Title: Plasma proteome of human patients with chronic obstructive pulmonary disease

Blood plasma was taken from patients with chronic obstructive pulmonary disease (COPD), some without pulmonary hypertension and others with moderate or severe pulmonary hypertension, all pooled here. Plasma was cleared of cells and platelets by two centrifugation steps and digested without depleting abundant proteins. Pulmonary hypertension is a common complication of COPD that worsens outcome.

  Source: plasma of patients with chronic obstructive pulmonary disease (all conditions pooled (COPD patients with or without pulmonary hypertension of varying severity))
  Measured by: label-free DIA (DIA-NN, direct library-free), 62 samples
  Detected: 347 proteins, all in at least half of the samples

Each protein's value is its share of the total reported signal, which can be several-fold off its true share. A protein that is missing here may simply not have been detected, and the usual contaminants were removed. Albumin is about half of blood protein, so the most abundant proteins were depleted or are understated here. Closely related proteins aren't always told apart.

  APOA1 (Apolipoprotein A-I) | 11%
  ALB (Albumin) | 7.1%
  P0DOX5 (Immunoglobulin gamma-1 heavy chain) | 6.7%
  TF (Serotransferrin) | 6%
  HPX (Hemopexin) | 5.4%
  IGHA1 (Immunoglobulin heavy constant alpha 1) | 5.4%
  SERPINA1 (Alpha-1-antitrypsin) | 5.3%
  HP (Haptoglobin) | 4.7%
  IGLC3 (Immunoglobulin lambda constant 3) | 3.5%
  FGB (Fibrinogen beta chain) | 2.8%
  IGHG3 (Immunoglobulin heavy constant gamma 3) | 2.6%
  FGG (Fibrinogen gamma chain) | 2.5%
  FGA (Fibrinogen alpha chain) | 2.1%
  A2M (Alpha-2-macroglobulin) | 1.8%
  C3 (Complement C3) | 1.8%
  APOC3 (Apolipoprotein C-III) | 1.7%
  IGHG2 (Immunoglobulin heavy constant gamma 2) | 1.2%
  CLU (Clusterin) | 1%
  IGHM (Immunoglobulin heavy constant mu) | 0.94%
  IGKV3D-11/IGKV3-11 (Immunoglobulin kappa variable 3D-11) | 0.92%
  AHSG (Alpha-2-HS-glycoprotein) | 0.9%
  C4B (Complement C4-B) | 0.82%
  TTR (Transthyretin) | 0.82%
  APOB (Apolipoprotein B-100) | 0.8%
  SERPING1 (Plasma protease C1 inhibitor) | 0.8%
  HBB (Hemoglobin subunit beta) | 0.73%
  APOA4 (Apolipoprotein A-IV) | 0.7%
  ORM1 (Alpha-1-acid glycoprotein 1) | 0.64%
  VTN (Vitronectin) | 0.63%
  SERPINA3 (Alpha-1-antichymotrypsin) | 0.62%
  ITIH1 (Inter-alpha-trypsin inhibitor heavy chain H1) | 0.61%
  CFB (Complement factor B) | 0.59%
  APOC2 (Apolipoprotein C-II) | 0.58%
  KNG1 (Kininogen-1) | 0.51%
  P0DOX7 (Immunoglobulin kappa light chain) | 0.5%
  SERPINF2 (Alpha-2-antiplasmin) | 0.5%
  HBA1 (Hemoglobin subunit alpha) | 0.49%
  ITIH2 (Inter-alpha-trypsin inhibitor heavy chain H2) | 0.46%
  F2 (Prothrombin) | 0.41%
  FN1 (Fibronectin) | 0.41%
  ITIH4 (Inter-alpha-trypsin inhibitor heavy chain H4) | 0.4%
  IGKC (Immunoglobulin kappa constant) | 0.38%
  SERPIND1 (Heparin cofactor 2) | 0.37%
  AGT (Angiotensinogen) | 0.35%
  APOE (Apolipoprotein E) | 0.34%
  CFH (Complement factor H) | 0.34%
  SERPINC1 (Antithrombin-III) | 0.34%
  C9 (Complement component C9) | 0.32%
  APOC1 (Apolipoprotein C-I) | 0.32%
  LRG1 (Leucine-rich alpha-2-glycoprotein) | 0.31%
  CP (Ceruloplasmin) | 0.31%
  AFM (Afamin) | 0.3%
  IGKV3D-20 (Immunoglobulin kappa variable 3D-20) | 0.28%
  APOH (Beta-2-glycoprotein 1) | 0.27%
  APOA2 (Apolipoprotein A-II) | 0.26%
  PLG (Plasminogen) | 0.26%
  A1BG (Alpha-1B-glycoprotein) | 0.25%
  IGHV3-7 (Immunoglobulin heavy variable 3-7) | 0.23%
  IGKV2-28/IGKV2D-28 (Immunoglobulin kappa variable 2-28) | 0.2%
  C8A (Complement component C8 alpha chain) | 0.18%
  C5 (Complement C5) | 0.18%
  C4A (Complement C4-A) | 0.17%
  LUM (Lumican) | 0.16%
  C1S (Complement C1s subcomponent) | 0.16%
  P0DOX2 (Immunoglobulin alpha-2 heavy chain) | 0.16%
  P0DOX3 (Immunoglobulin delta heavy chain) | 0.16%, detected in 60 of 62
  IGHG4 (Immunoglobulin heavy constant gamma 4) | 0.16%, detected in 61 of 62
  APCS (Serum amyloid P-component) | 0.15%
  CFI (Complement factor I) | 0.15%
  GC (Vitamin D-binding protein) | 0.15%
  GSN (Gelsolin) | 0.14%
  IGHV3-49 (Immunoglobulin heavy variable 3-49) | 0.14%
  CPN2 (Carboxypeptidase N subunit 2) | 0.14%
  HPR (Haptoglobin-related protein) | 0.13%
  PON1 (Serum paraoxonase/arylesterase 1) | 0.13%
  ORM2 (Alpha-1-acid glycoprotein 2) | 0.12%
  JCHAIN (Immunoglobulin J chain) | 0.12%
  SERPINF1 (Pigment epithelium-derived factor) | 0.11%
  SAA4 (Serum amyloid A-4 protein) | 0.11%
  AMBP (Protein AMBP) | 0.11%
  ITIH3 (Inter-alpha-trypsin inhibitor heavy chain H3) | 0.1%
  C2 (Complement C2) | 0.1%
  AZGP1 (Zinc-alpha-2-glycoprotein) | 0.097%
  C1R (Complement C1r subcomponent) | 0.092%
  SERPINA4 (Kallistatin) | 0.089%
  C6 (Complement component C6) | 0.087%
  IGLL5 (Immunoglobulin lambda-like polypeptide 5) | 0.08%
  C7 (Complement component C7) | 0.079%
  IGKV4-1 (Immunoglobulin kappa variable 4-1) | 0.078%
  P0DOX4 (Immunoglobulin epsilon heavy chain) | 0.078%
  APOL1 (Apolipoprotein L1) | 0.077%
  IGFALS (Insulin-like growth factor-binding protein complex acid labile subunit) | 0.075%
  LGALS3BP (Galectin-3-binding protein) | 0.071%
  KLKB1 (Plasma kallikrein) | 0.064%
  SERPINA6 (Corticosteroid-binding globulin) | 0.064%
  IGHV3-74 (Immunoglobulin heavy variable 3-74) | 0.063%
  C1QC (Complement C1q subcomponent subunit C) | 0.062%
  SELENOP (Selenoprotein P) | 0.059%
  ECM1 (Extracellular matrix protein 1) | 0.058%
  FBLN1 (Fibulin-1) | 0.055%
  IGKV2-30 (Immunoglobulin kappa variable 2-30) | 0.054%
  PROS1 (Vitamin K-dependent protein S) | 0.054%
  HBD (Hemoglobin subunit delta) | 0.05%
  C8G (Complement component C8 gamma chain) | 0.049%
  IGLC7 (Immunoglobulin lambda constant 7) | 0.048%
  IGLV1-47 (Immunoglobulin lambda variable 1-47) | 0.047%
  IGKV1-17 (Immunoglobulin kappa variable 1-17) | 0.045%
  FCN3 (Ficolin-3) | 0.044%
  F5 (Coagulation factor V) | 0.042%
  HRG (Histidine-rich glycoprotein) | 0.039%
  LBP (Lipopolysaccharide-binding protein) | 0.039%
  BCHE (Cholinesterase) | 0.035%
  DNAH11 (Dynein axonemal heavy chain 11) | 0.035%, detected in 61 of 62
  CPN1 (Carboxypeptidase N catalytic chain) | 0.035%
  SERPINA5 (Plasma serine protease inhibitor) | 0.034%
  VWF (von Willebrand factor) | 0.034%
  GPLD1 (Phosphatidylinositol-glycan-specific phospholipase D) | 0.033%
  CLEC3B (Tetranectin) | 0.032%
  F12 (Coagulation factor XII) | 0.032%
  F10 (Coagulation factor X) | 0.031%
  C1QB (Complement C1q subcomponent subunit B) | 0.031%
  APOD (Apolipoprotein D) | 0.031%
  IGLL1 (Immunoglobulin lambda-like polypeptide 1) | 0.031%
  IGLV3-10 (Immunoglobulin lambda variable 3-10) | 0.029%, detected in 61 of 62
  CHST9 (Carbohydrate sulfotransferase 9) | 0.029%
  SERPINA7 (Thyroxine-binding globulin) | 0.029%
  PON3 (Serum paraoxonase/lactonase 3) | 0.029%
  C8B (Complement component C8 beta chain) | 0.029%
  IGKV2D-24/IGKV2-24 (Probable non-functional immunoglobulin kappa variable 2D-24) | 0.029%
  SAA1 (Serum amyloid A-1 protein) | 0.026%
  MASP1 (Mannan-binding lectin serine protease 1) | 0.026%
  C1RL (Complement C1r subcomponent-like protein) | 0.025%
  IGHV3-15 (Immunoglobulin heavy variable 3-15) | 0.025%
  IGLV8-61 (Immunoglobulin lambda variable 8-61) | 0.025%
  APOM (Apolipoprotein M) | 0.025%
  C4BPA (C4b-binding protein alpha chain) | 0.023%
  IGLV4-69 (Immunoglobulin lambda variable 4-69) | 0.023%
  IGKV3-7 (Probable non-functional immunoglobulin kappa variable 3-7) | 0.022%
  SHBG (Sex hormone-binding globulin) | 0.022%
  F13A1 (Coagulation factor XIII A chain) | 0.022%
  F9 (Coagulation factor IX) | 0.02%
  DDX11L8/DDX12P/DDX11 (Putative ATP-dependent DNA helicase DDX11-like protein 8) | 0.019%, detected in 58 of 62
  F11 (Coagulation factor XI) | 0.019%
  ATRN (Attractin) | 0.019%
  IGLV3-21 (Immunoglobulin lambda variable 3-21) | 0.019%
  PRDX2 (Peroxiredoxin-2) | 0.019%
  CA1 (Carbonic anhydrase 1) | 0.018%
  CNDP1 (Beta-Ala-His dipeptidase) | 0.018%
  LCAT (Phosphatidylcholine-sterol acyltransferase) | 0.018%
  AMY1B/AMY1C/AMY1A (Alpha-amylase 1B) | 0.018%, detected in 49 of 62
  PZP (Pregnancy zone protein) | 0.018%, detected in 60 of 62
  IGLV3-9 (Immunoglobulin lambda variable 3-9) | 0.017%
  CST3 (Cystatin-C) | 0.017%
  HABP2 (Factor VII-activating protease) | 0.017%
  SERPINA10 (Protein Z-dependent protease inhibitor) | 0.016%
  IGLV3-25 (Immunoglobulin lambda variable 3-25) | 0.016%
  CD14 (Monocyte differentiation antigen CD14) | 0.016%
  QSOX1 (Sulfhydryl oxidase 1) | 0.016%
  HGFAC (Hepatocyte growth factor activator serine protease) | 0.016%
  CRP (C-reactive protein) | 0.016%, detected in 56 of 62
  ACTB/ACTG1 (Actin, cytoplasmic 1) | 0.016%
  COMP (Cartilage oligomeric matrix protein) | 0.016%
  FCGR3A (Low affinity immunoglobulin gamma Fc region receptor III-A) | 0.015%
  IGKV3D-15 (Immunoglobulin kappa variable 3D-15) | 0.015%
  CDH5 (Cadherin-5) | 0.015%
  IGLV7-46 (Immunoglobulin lambda variable 7-46) | 0.015%
  APOC4 (Apolipoprotein C-IV) | 0.015%
  CPB2 (Carboxypeptidase B2) | 0.015%
  ANXA1 (Annexin A1) | 0.015%, detected in 61 of 62
  IGHV2-26 (Immunoglobulin heavy variable 2-26) | 0.015%
  LPA (Apolipoprotein(a)) | 0.015%, detected in 60 of 62
  MST1 (Hepatocyte growth factor-like protein) | 0.014%, detected in 59 of 62
  TGFBI (Transforming growth factor-beta-induced protein ig-h3) | 0.014%
  IGHV3-72 (Immunoglobulin heavy variable 3-72) | 0.014%
  APOF (Apolipoprotein F) | 0.013%
  APMAP (Adipocyte plasma membrane-associated protein) | 0.013%
  EFEMP1 (EGF-containing fibulin-like extracellular matrix protein 1) | 0.013%
  IGLV2-18 (Immunoglobulin lambda variable 2-18) | 0.013%
  PGLYRP2 (N-acetylmuramoyl-L-alanine amidase) | 0.013%
  COLEC11 (Collectin-11) | 0.012%
  PRG4 (Proteoglycan 4) | 0.012%
  MBL2 (Mannose-binding protein C) | 0.011%
  B2M (Beta-2-microglobulin) | 0.011%
  C1QA (Complement C1q subcomponent subunit A) | 0.011%
  COL6A3 (Collagen alpha-3(VI) chain) | 0.01%, detected in 59 of 62
  F7 (Coagulation factor VII) | 0.01%
  FETUB (Fetuin-B) | 0.0099%
  PROZ (Vitamin K-dependent protein Z) | 0.0098%, detected in 59 of 62
  F13B (Coagulation factor XIII B chain) | 0.0097%
  IGHV3-64D (Immunoglobulin heavy variable 3-64D) | 0.0096%
  CAST (Calpastatin) | 0.0095%, detected in 57 of 62
  IGHV5-51 (Immunoglobulin heavy variable 5-51) | 0.009%
  PPBP (Platelet basic protein) | 0.0088%, detected in 61 of 62
  GP1BA (Platelet glycoprotein Ib alpha chain) | 0.0088%
  IGHV3-73 (Immunoglobulin heavy variable 3-73) | 0.0088%
  PLTP (Phospholipid transfer protein) | 0.0086%
  MASP2 (Mannan-binding lectin serine protease 2) | 0.0085%, detected in 61 of 62
  IGLV3-19 (Immunoglobulin lambda variable 3-19) | 0.0084%
  IGHV1-2 (Immunoglobulin heavy variable 1-2) | 0.0084%, detected in 59 of 62
  PROC (Vitamin K-dependent protein C) | 0.0083%
  RBP4 (Retinol-binding protein 4) | 0.0082%
  TFRC (Transferrin receptor protein 1) | 0.0081%
  BTD (Biotinidase) | 0.008%
  VASN (Vasorin) | 0.008%
  IGHV1-69 (Immunoglobulin heavy variable 1-69) | 0.0079%
  ICAM2 (Intercellular adhesion molecule 2) | 0.0073%
  GPX3 (Glutathione peroxidase 3) | 0.007%, detected in 61 of 62
  IGFBP3 (Insulin-like growth factor-binding protein 3) | 0.0068%
  SELL (L-selectin) | 0.0067%, detected in 60 of 62
  IL1RAP (Interleukin-1 receptor accessory protein) | 0.0067%
  IGKV1-27 (Immunoglobulin kappa variable 1-27) | 0.0065%
  TNXB (Tenascin-X) | 0.0065%, detected in 61 of 62
  LCP1 (Plastin-2) | 0.0065%
  LAMA1 (Laminin subunit alpha-1) | 0.0062%, detected in 60 of 62
  IGKV2D-29 (Immunoglobulin kappa variable 2D-29) | 0.0062%
  THBS1 (Thrombospondin-1) | 0.0061%, detected in 60 of 62
  PLXDC2 (Plexin domain-containing protein 2) | 0.0061%
  DBH (Dopamine beta-hydroxylase) | 0.0061%, detected in 59 of 62
  COLEC10 (Collectin-10) | 0.006%
  P0DOX6 (Immunoglobulin mu heavy chain) | 0.0059%, detected in 56 of 62
  CETP (Cholesteryl ester transfer protein) | 0.0059%
  IGHV4-4 (Immunoglobulin heavy variable 4-4) | 0.0058%, detected in 61 of 62
  IGHV1-46 (Immunoglobulin heavy variable 1-46) | 0.0057%, detected in 61 of 62
  IGLV1-36 (Immunoglobulin lambda variable 1-36) | 0.0056%, detected in 59 of 62
  VCAM1 (Vascular cell adhesion protein 1) | 0.0054%
  CFP (Properdin) | 0.0053%, detected in 60 of 62
  ACTBL2 (Beta-actin-like protein 2) | 0.0051%, detected in 38 of 62
  CFD (Complement factor D) | 0.005%
  HLA-G (HLA class I histocompatibility antigen, alpha chain G) | 0.0045%, detected in 51 of 62
  PCYOX1 (Prenylcysteine oxidase 1) | 0.0044%, detected in 61 of 62
  IGHV1-3 (Immunoglobulin heavy variable 1-3) | 0.0044%, detected in 49 of 62
  LYZ (Lysozyme C) | 0.0042%, detected in 61 of 62
  PTPRG (Receptor-type tyrosine-protein phosphatase gamma) | 0.0042%
  PCOLCE (Procollagen C-endopeptidase enhancer 1) | 0.0042%, detected in 60 of 62
  NCAM1 (Neural cell adhesion molecule 1) | 0.0042%, detected in 60 of 62
  POSTN (Periostin) | 0.004%, detected in 57 of 62
  CFHR5 (Complement factor H-related protein 5) | 0.0038%, detected in 60 of 62
  CSF1R (Macrophage colony-stimulating factor 1 receptor) | 0.0038%, detected in 61 of 62
  GNPTG (N-acetylglucosamine-1-phosphotransferase subunit gamma) | 0.0037%, detected in 59 of 62
  HSPA5 (Endoplasmic reticulum chaperone BiP) | 0.0037%, detected in 61 of 62
  PTPRJ (Receptor-type tyrosine-protein phosphatase eta) | 0.0036%
  CA2 (Carbonic anhydrase 2) | 0.0036%, detected in 61 of 62
  MAN1A1 (Mannosyl-oligosaccharide 1,2-alpha-mannosidase IA) | 0.0034%, detected in 60 of 62
  KRT18 (Keratin, type I cytoskeletal 18) | 0.0034%, detected in 47 of 62
  CHL1 (Neural cell adhesion molecule L1-like protein) | 0.0033%
  LDHB (L-lactate dehydrogenase B chain) | 0.0032%, detected in 60 of 62
  FCGBP (IgGFc-binding protein) | 0.0032%, detected in 59 of 62
  IGKV1-16 (Immunoglobulin kappa variable 1-16) | 0.0032%, detected in 60 of 62
  IGKV1-8 (Immunoglobulin kappa variable 1-8) | 0.0032%, detected in 59 of 62
  IGHV2-70 (Immunoglobulin heavy variable 2-70) | 0.003%, detected in 56 of 62
  ENPP2 (Autotaxin) | 0.003%, detected in 60 of 62
  MMP2 (72 kDa type IV collagenase) | 0.003%, detected in 55 of 62
  FBLN5 (Fibulin-5) | 0.0029%, detected in 60 of 62
  PIGR (Polymeric immunoglobulin receptor) | 0.0029%, detected in 60 of 62
  ALDOA (Fructose-bisphosphate aldolase A) | 0.0027%, detected in 52 of 62
  PVR (Poliovirus receptor) | 0.0026%, detected in 59 of 62
  ICAM1 (Intercellular adhesion molecule 1) | 0.0024%, detected in 56 of 62
  IGFBP6 (Insulin-like growth factor-binding protein 6) | 0.0024%, detected in 61 of 62
  ADIPOQ (Adiponectin) | 0.0023%, detected in 57 of 62
  IGKV1D-8 (Immunoglobulin kappa variable 1D-8) | 0.0023%, detected in 59 of 62
  ANGPTL3 (Angiopoietin-related protein 3) | 0.0023%, detected in 58 of 62
  CRTAC1 (Cartilage acidic protein 1) | 0.0023%, detected in 59 of 62
  MINPP1 (Multiple inositol polyphosphate phosphatase 1) | 0.0022%, detected in 56 of 62
  SFTPB (Pulmonary surfactant-associated protein B) | 0.0022%, detected in 50 of 62
  ACTA2/ACTG2 (Actin, aortic smooth muscle) | 0.0022%, detected in 53 of 62
  IGHV1-24 (Immunoglobulin heavy variable 1-24) | 0.0021%, detected in 44 of 62
  MCAM (Cell surface glycoprotein MUC18) | 0.0021%, detected in 59 of 62
  HSP90B1 (Endoplasmin) | 0.0021%, detected in 58 of 62
  ANPEP (Aminopeptidase N) | 0.002%, detected in 61 of 62
  DDI2 (Protein DDI1 homolog 2) | 0.002%, detected in 39 of 62
  BPIFB1 (BPI fold-containing family B member 1) | 0.0019%, detected in 52 of 62
  NRP1 (Neuropilin-1) | 0.0019%, detected in 61 of 62
  IGLV5-45 (Immunoglobulin lambda variable 5-45) | 0.0018%, detected in 52 of 62
  COL18A1 (Collagen alpha-1(XVIII) chain) | 0.0018%, detected in 60 of 62
  SPTB (Spectrin beta chain, erythrocytic) | 0.0018%, detected in 55 of 62
  SPARCL1 (SPARC-like protein 1) | 0.0018%, detected in 58 of 62
  HBG1 (Hemoglobin subunit gamma-1) | 0.0018%, detected in 39 of 62
  CHGA (Chromogranin-A) | 0.0018%, detected in 45 of 62
  PCSK9 (Proprotein convertase subtilisin/kexin type 9) | 0.0018%, detected in 57 of 62
  RAN (GTP-binding nuclear protein Ran) | 0.0018%, detected in 47 of 62
  PTGDS (Prostaglandin-H2 D-isomerase) | 0.0018%, detected in 51 of 62
  PRAP1 (Proline-rich acidic protein 1) | 0.0017%, detected in 54 of 62
  CTSD (Cathepsin D) | 0.0017%, detected in 55 of 62
  OIT3 (Oncoprotein-induced transcript 3 protein) | 0.0017%, detected in 54 of 62
  BLVRB (Flavin reductase (NADPH)) | 0.0016%, detected in 56 of 62
  CDH13 (Cadherin-13) | 0.0016%, detected in 60 of 62
  OLFM1 (Noelin) | 0.0015%, detected in 58 of 62
  GAPDH (Glyceraldehyde-3-phosphate dehydrogenase) | 0.0015%, detected in 46 of 62
  OGN (Mimecan) | 0.0015%, detected in 57 of 62
  IGHV1-18 (Immunoglobulin heavy variable 1-18) | 0.0015%, detected in 50 of 62
  CAT (Catalase) | 0.0015%, detected in 46 of 62
  FCN2 (Ficolin-2) | 0.0015%, detected in 55 of 62
  SLC4A1 (Band 3 anion transport protein) | 0.0015%, detected in 58 of 62
  ANGPTL6 (Angiopoietin-related protein 6) | 0.0014%, detected in 55 of 62
  PTPRF (Receptor-type tyrosine-protein phosphatase F) | 0.0014%, detected in 40 of 62
  S100A9 (Protein S100-A9) | 0.0014%, detected in 47 of 62
  PLA2G7 (Platelet-activating factor acetylhydrolase) | 0.0014%, detected in 59 of 62
  LDHA (L-lactate dehydrogenase A chain) | 0.0014%, detected in 59 of 62
  PRDX6 (Peroxiredoxin-6) | 0.0014%, detected in 53 of 62
  PI16 (Peptidase inhibitor 16) | 0.0013%, detected in 56 of 62
  CALR (Calreticulin) | 0.0013%, detected in 55 of 62
  CNTN1 (Contactin-1) | 0.0013%, detected in 58 of 62
  IGHV3-23 (Immunoglobulin heavy variable 3-23) | 0.0012%, detected in 59 of 62
  PPIA (Peptidyl-prolyl cis-trans isomerase A) | 0.0012%, detected in 56 of 62
  SOD3 (Extracellular superoxide dismutase [Cu-Zn]) | 0.0012%, detected in 36 of 62
  ADAMTS13 (A disintegrin and metalloproteinase with thrombospondin motifs 13) | 0.0011%, detected in 48 of 62
  TNC (Tenascin) | 0.0011%, detected in 53 of 62
  HEG1 (Protein HEG homolog 1) | 0.0011%, detected in 58 of 62
  GDI2 (Rab GDP dissociation inhibitor beta) | 0.001%, detected in 31 of 62
  IGHV2-5 (Immunoglobulin heavy variable 2-5) | 0.001%, detected in 35 of 62
  ABI3BP (Target of Nesh-SH3) | 0.00098%, detected in 49 of 62
  ITGB1 (Integrin beta-1) | 0.00097%, detected in 56 of 62
  DSG2 (Desmoglein-2) | 0.00093%, detected in 48 of 62
  FLT4 (Vascular endothelial growth factor receptor 3) | 0.00089%, detected in 58 of 62
  IGKV2-40/IGKV2D-40 (Immunoglobulin kappa variable 2-40) | 0.00086%, detected in 52 of 62
  IGHV4-30-2 (Immunoglobulin heavy variable 4-30-2) | 0.00086%, detected in 37 of 62
  CDH1 (Cadherin-1) | 0.0008%, detected in 44 of 62
  PEPD (Xaa-Pro dipeptidase) | 0.00079%, detected in 52 of 62
  BPGM (Bisphosphoglycerate mutase) | 0.00078%, detected in 46 of 62
  PGK1 (Phosphoglycerate kinase 1) | 0.00076%, detected in 40 of 62
  MSN (Moesin) | 0.00076%, detected in 54 of 62
  HYOU1 (Hypoxia up-regulated protein 1) | 0.00073%, detected in 49 of 62
  CTSZ (Cathepsin Z) | 0.00072%, detected in 43 of 62
  CPQ (Carboxypeptidase Q) | 0.00067%, detected in 44 of 62
  GGH (Gamma-glutamyl hydrolase) | 0.00064%, detected in 45 of 62
  SERPINA11 (Serpin A11) | 0.00063%, detected in 43 of 62
  ALDOB (Fructose-bisphosphate aldolase B) | 0.0006%, detected in 41 of 62
  AOC3 (Amine oxidase [copper-containing] 3) | 0.0006%, detected in 35 of 62
  SPTA1 (Spectrin alpha chain, erythrocytic 1) | 0.00059%, detected in 37 of 62
  APOA5 (Apolipoprotein A-V) | 0.00059%, detected in 43 of 62
  CD44 (CD44 antigen) | 0.00057%, detected in 49 of 62
  FGL1 (Fibrinogen-like protein 1) | 0.00055%, detected in 47 of 62
  ISLR (Immunoglobulin superfamily containing leucine-rich repeat protein) | 0.00054%, detected in 40 of 62
  ACE (Angiotensin-converting enzyme) | 0.00048%, detected in 39 of 62
  TGOLN2 (Trans-Golgi network integral membrane protein 2) | 0.00048%, detected in 41 of 62
  NID1 (Nidogen-1) | 0.00047%, detected in 34 of 62
  HSPG2 (Basement membrane-specific heparan sulfate proteoglycan core protein) | 0.00046%, detected in 46 of 62
  HSPA8 (Heat shock cognate 71 kDa protein) | 0.00045%, detected in 38 of 62
  TPM3/TPM1 (Tropomyosin alpha-3 chain) | 0.00044%, detected in 31 of 62
  P4HB (Protein disulfide-isomerase) | 0.00043%, detected in 40 of 62
  CACNA2D1 (Voltage-dependent calcium channel subunit alpha-2/delta-1) | 0.00042%, detected in 44 of 62
  YWHAE (14-3-3 protein epsilon) | 0.00042%, detected in 40 of 62
  TPI1 (Triosephosphate isomerase) | 0.00041%, detected in 41 of 62
  CTBS (Di-N-acetylchitobiase) | 0.00039%, detected in 43 of 62
  LRP1 (Prolow-density lipoprotein receptor-related protein 1) | 0.00036%, detected in 37 of 62
  H6PD (GDH/6PGL endoplasmic bifunctional protein) | 0.00017%, detected in 34 of 62
  IGFBP5 (Insulin-like growth factor-binding protein 5) | 0.00015%, detected in 32 of 62

Classic high-abundance plasma proteins lead the list: apolipoprotein A-I, albumin, immunoglobulins, transferrin, hemopexin, haptoglobin, alpha-1-antitrypsin and the three fibrinogen chains. Without depletion, measurement is dominated by these, so tissue-leakage and signalling proteins sit far lower. Hemoglobin chains are detected and most likely reflect some red-cell lysis during collection.